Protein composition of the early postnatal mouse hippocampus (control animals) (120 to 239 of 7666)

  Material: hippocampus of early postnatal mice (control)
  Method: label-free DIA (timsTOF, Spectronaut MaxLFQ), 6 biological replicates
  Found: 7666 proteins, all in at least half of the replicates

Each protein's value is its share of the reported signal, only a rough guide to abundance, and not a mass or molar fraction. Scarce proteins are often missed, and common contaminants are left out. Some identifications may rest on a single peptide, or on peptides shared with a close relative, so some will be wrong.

120. Prkcg (Protein kinase C gamma type); 0.13%
121. Tpi1 (Triosephosphate isomerase); 0.13%
122. Dclk1 (Serine/threonine-protein kinase DCLK1); 0.13%
123. Hnrnpu (Heterogeneous nuclear ribonucleoprotein U); 0.13%
124. Thy1 (Thy-1 membrane glycoprotein); 0.13%
125. Map6 (Microtubule-associated protein 6); 0.13%
126. Rtn4 (Reticulon-4); 0.13%
127. Ndufs1 (NADH-ubiquinone oxidoreductase 75 kDa subunit, mitochondrial); 0.13%
128. H2bc7/H2bc9/H2bc4/… (Histone H2B type 1-F/J/L); 0.13%
129. Prdx6 (Peroxiredoxin-6); 0.13%
130. Hspa9 (Stress-70 protein, mitochondrial); 0.13%
131. Ap2a2 (AP-2 complex subunit alpha-2); 0.13%
132. Vim (Vimentin); 0.13%
133. Atp2a2 (Sarcoplasmic/endoplasmic reticulum calcium ATPase 2); 0.13%
134. Oxct1 (Succinyl-CoA:3-ketoacid coenzyme A transferase 1, mitochondrial); 0.13%
135. Slc1a2 (Excitatory amino acid transporter 2); 0.13%
136. Hspa12a (Heat shock 70 kDa protein 12A); 0.12%
137. Ogdh (2-oxoglutarate dehydrogenase complex component E1); 0.12%
138. Slc25a12 (Electrogenic aspartate/glutamate antiporter SLC25A12, mitochondrial); 0.12%
139. Ddx5 (Probable ATP-dependent RNA helicase DDX5); 0.12%
140. Basp1 (Brain acid soluble protein 1); 0.12%
141. Atp5pd (ATP synthase peripheral stalk subunit d, mitochondrial); 0.12%
142. Myh10 (Myosin-10); 0.12%
143. Wdr1 (WD repeat-containing protein 1); 0.12%
144. Syn1 (Synapsin-1); 0.12%
145. Cpne6 (Copine-6); 0.12%
146. Acat1 (Acetyl-CoA acetyltransferase, mitochondrial); 0.12%
147. Prdx1 (Peroxiredoxin-1); 0.12%
148. Macf1 (Microtubule-actin cross-linking factor 1); 0.12%
149. Tkt (Transketolase); 0.12%
150. Arf3/Arf1 (ADP-ribosylation factor 3); 0.12%
151. Nefm (Neurofilament medium polypeptide); 0.12%
152. Pfn1 (Profilin-1); 0.12%
153. Cnp (2',3'-cyclic-nucleotide 3'-phosphodiesterase); 0.12%
154. Plec (Plectin); 0.12%
155. Dnm1l (Dynamin-1-like protein); 0.12%
156. Bdh1 (D-beta-hydroxybutyrate dehydrogenase, mitochondrial); 0.12%
157. Hspe1 (10 kDa heat shock protein, mitochondrial); 0.11%
158. Sdha (Succinate dehydrogenase [ubiquinone] flavoprotein subunit, mitochondrial); 0.11%
159. Gpm6a (Neuronal membrane glycoprotein M6-a); 0.11%
160. Ppp3ca (Protein phosphatase 3 catalytic subunit alpha); 0.11%
161. Ptprz1 (Receptor-type tyrosine-protein phosphatase zeta); 0.11%
162. Amph (Amphiphysin); 0.11%
163. Pdha1 (Pyruvate dehydrogenase E1 component subunit alpha, somatic form, mitochondrial); 0.11%
164. Synj1 (Phosphoinositide 5-phosphatase); 0.11%
165. Nefl (Neurofilament light polypeptide); 0.11%
166. Actr3 (Actin-related protein 3); 0.11%
167. Sh3gl2 (Endophilin-A1); 0.11%
168. Pygb (Glycogen phosphorylase, brain form); 0.11%
169. Lrp1 (Prolow-density lipoprotein receptor-related protein 1); 0.11%
170. Mapt (Microtubule-associated protein tau); 0.11%
171. Cox5a (Cytochrome c oxidase subunit 5A, mitochondrial); 0.11%
172. Cct3 (T-complex protein 1 subunit gamma); 0.11%
173. Srcin1 (SRC kinase-signaling inhibitor 1); 0.11%
174. Dnm2 (Dynamin GTPase); 0.11%
175. Rack1 (Small ribosomal subunit protein RACK1); 0.1%
176. Npepps (Puromycin-sensitive aminopeptidase); 0.1%
177. Hsph1 (Heat shock protein 105 kDa); 0.1%
178. Ppp2ca (Serine/threonine-protein phosphatase 2A catalytic subunit alpha isoform); 0.1%
179. Rac1 (Ras-related C3 botulinum toxin substrate 1); 0.1%
180. Cand1 (Cullin-associated NEDD8-dissociated protein 1); 0.1%
181. Tnc (Tenascin); 0.1%
182. Vdac2 (Non-selective voltage-gated ion channel VDAC2); 0.1%
183. Dlat (Dihydrolipoyllysine-residue acetyltransferase component of pyruvate dehydrogenase complex, mitochondrial); 0.1%
184. Calb2 (Calretinin); 0.1%
185. Tcp1 (T-complex protein 1 subunit alpha); 0.1%
186. Alb (Albumin); 0.1%
187. Pacsin1 (Protein kinase C and casein kinase substrate in neurons protein 1); 0.1%
188. Rab7a (Ras-related protein Rab-7a); 0.1%
189. Ndufa4 (Cytochrome c oxidase subunit NDUFA4); 0.1%
190. Stx1b (Syntaxin-1B); 0.1%
191. Slc25a3 (Solute carrier family 25 member 3); 0.098%
192. Cct8 (T-complex protein 1 subunit theta); 0.098%
193. Hnrnpa1 (Heterogeneous nuclear ribonucleoprotein A1); 0.097%
194. L1cam (L1 cell adhesion molecule); 0.097%
195. Rps3 (Small ribosomal subunit protein uS3); 0.097%
196. Dmxl2 (DmX-like protein 2); 0.097%
197. Slc3a2 (Amino acid transporter heavy chain SLC3A2); 0.095%
198. Gnaq (Guanine nucleotide-binding protein G(q) subunit alpha); 0.094%
199. Anxa6 (Annexin); 0.094%
200. Myh9 (Myosin-9); 0.093%
201. Gpd2 (Glycerol-3-phosphate dehydrogenase, mitochondrial); 0.093%
202. Ncan (Neurocan core protein); 0.093%
203. Dbn1 (Drebrin); 0.092%
204. Ywhaq (14-3-3 protein theta); 0.092%
205. Hnrnpa3 (Heterogeneous nuclear ribonucleoprotein A3); 0.092%
206. Snap25 (Synaptosomal-associated protein 25); 0.091%
207. Add1 (Alpha-adducin); 0.091%
208. Matr3 (Matrin-3); 0.09%
209. Hpcal4 (Hippocalcin-like protein 4); 0.09%
210. Atp5po (ATP synthase peripheral stalk subunit OSCP, mitochondrial); 0.09%
211. Pabpc1 (Polyadenylate-binding protein 1); 0.09%
212. Stip1 (Stress-induced-phosphoprotein 1); 0.089%
213. Epb41l1 (Band 4.1-like protein 1); 0.089%
214. Eef1g (Elongation factor 1-gamma); 0.089%
215. Camkv (CaM kinase-like vesicle-associated protein); 0.088%
216. Ube2n (Ubiquitin-conjugating enzyme E2 N); 0.088%
217. Rps18 (Small ribosomal subunit protein uS13); 0.086%
218. Rap1gds1 (Rap1 GTPase-GDP dissociation stimulator 1); 0.086%
219. Tagln3 (Transgelin-3); 0.086%
220. Usp5 (Ubiquitin carboxyl-terminal hydrolase 5); 0.085%
221. Nrcam (Neuronal cell adhesion molecule); 0.085%
222. Syn2 (Synapsin-2); 0.085%
223. Nme1 (Nucleoside diphosphate kinase A); 0.085%
224. Mapk1 (Mitogen-activated protein kinase 1); 0.085%
225. Abat (4-aminobutyrate aminotransferase, mitochondrial); 0.085%
226. Rpsa (Small ribosomal subunit protein uS2); 0.084%
227. Eif4a2 (Eukaryotic initiation factor 4A-II); 0.083%
228. Uqcrc2 (Cytochrome b-c1 complex subunit 2, mitochondrial); 0.083%
229. Snap91 (Clathrin coat assembly protein AP180); 0.083%
230. Ap2m1 (AP-2 complex subunit mu); 0.083%
231. Immt (MICOS complex subunit Mic60); 0.083%
232. Mbp (Myelin basic protein); 0.082%
233. Trap1 (Heat shock protein 75 kDa, mitochondrial); 0.082%
234. Srsf1 (Serine/arginine-rich splicing factor 1); 0.082%
235. Rab11b (Ras-related protein Rab-11B); 0.082%
236. P4hb (Protein disulfide-isomerase); 0.082%
237. Dctn2 (Dynactin subunit 2); 0.082%
238. Atp6v1c1 (V-type proton ATPase subunit C 1); 0.081%
239. Gnai2 (Guanine nucleotide-binding protein G(i) subunit alpha-2); 0.081%